bMERB domain-containing protein 1 (BMERB1) in Homo sapiens

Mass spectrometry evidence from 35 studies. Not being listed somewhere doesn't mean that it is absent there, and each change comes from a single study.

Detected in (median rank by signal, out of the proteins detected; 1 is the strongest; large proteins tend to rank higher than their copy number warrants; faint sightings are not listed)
- CA1 region of hippocampus — no. 920 of 5300 (1 study)
- iPSC-derived dopaminergic neurons — no. 1300 of 8800 (1 study)
- hippocampus — no. 1800 of 4700 (2 studies, 1300 to 2200)
- entorhinal cortex — no. 1800 of 4800 (1 study)
- prefrontal cortex — no. 2700 of 8500 (1 study)
- cerebral cortex — no. 2500 of 5600 (3 studies, 2300 to 4500)
- perirhinal cortex — no. 2500 of 4900 (1 study)
- temporal cortex — no. 2500 of 4800 (2 studies, 2100 to 2800)
- substantia nigra — no. 2800 of 5000 (2 studies, 2700 to 2900)
- iPSC-derived midbrain dopaminergic neurons — no. 3300 of 6800 (2 studies, 2000 to 4600)
- dentate gyrus — no. 2900 of 4900 (1 study)
- HFFF-TERT fibroblasts (Homo sapiens with Human betaherpesvirus 5) — no. 3700 of 6200 (1 study)
- induced neurons — no. 4400 of 7600 (3 studies, 4100 to 4800)
- cortical organoids — no. 3700 of 5500 (2 studies, 3200 to 4200)
- iPSC-derived neurons — no. 4300 of 6900 (3 studies, 3300 to 4600)
- GSC456 glioblastoma stem cells — no. 4400 of 7000 (1 study)
- telencephalic organoids — no. 4100 of 5900 (1 study)
- pancreatic islets — no. 4600 of 6900 (1 study)
- hippocampal graft (Homo sapiens with Mus musculus) — no. 4900 of 7600 (1 study)
- MIA PaCa-2 cells — no. 4700 of 7000 (1 study)
- BT-549 cells — no. 4900 of 7500 (1 study)
- Ewing sarcoma cells — no. 4900 of 7300 (1 study)
- TT cells — no. 5500 of 8100 (1 study)

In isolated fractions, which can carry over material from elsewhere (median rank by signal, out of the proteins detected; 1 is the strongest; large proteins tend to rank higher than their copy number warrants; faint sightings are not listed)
- A549 cells, late endosomes (Homo sapiens with Influenza A virus) — no. 1900 of 7200 (1 study)

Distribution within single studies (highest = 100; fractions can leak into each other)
- BT-549 cells 100, MDA-MB-231 cells 49, MDA-MB-468 cells 42, MDA-MB-453 cells 30, down to HCC1937 cells 26

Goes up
- 14 days of differentiation (PBS) vs undifferentiated, in human neural stem cells differentiated in culture for 14 days vs human neural stem cells in culture: 2.2x (n=3)
- YRDC knockdown vs control knockdown, both in high threonine medium, in human GSC456 glioblastoma stem cells: 1.8x (n=4)
- Ngn2-induced neurons (18 days) vs hiPSCs, in human hiPSC-derived Ngn2-induced neurons vs human hiPSCs: 9.2x (n=2)
- day 7 of neuronal induction vs undifferentiated iPSCs, in human iPSC-derived cells carrying doxycycline-inducible NGN2, cultured feeder-free: quantified only in Day 7 neurons (n=3)
- day 14 of neuronal induction vs undifferentiated iPSCs, in human iPSC-derived cells carrying doxycycline-inducible NGN2, cultured feeder-free: quantified only in Day 14 neurons (n=3)
- co-culture with neural progenitor cells vs spheroids alone, in human MCF-7 breast cancer cells FACS-sorted from 3D spheroids: 1.7x (n=4)
- day 3 vs day 0 of neuronal induction, 2D culture, in human ReNcell neural stem cells differentiated into neurons: 3.3x (n=2)
- day 8 vs day 0 of neuronal induction, 2D culture, in human ReNcell neural stem cells differentiated into neurons: 2.7x (n=2)
- day 18 vs day 0 of neuronal induction, 2D culture, in human ReNcell neural stem cells differentiated into neurons: 3x (n=2)

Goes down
- A. baumannii outer membrane vesicles (100 μg/ml, 3 h) vs PBS, in human A549 lung epithelial cells: 1.4x (n=5)

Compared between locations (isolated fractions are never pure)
- late vs early endosomes, infected without amphotericin B, in Homo sapiens A549 cells: 3x higher (n=3)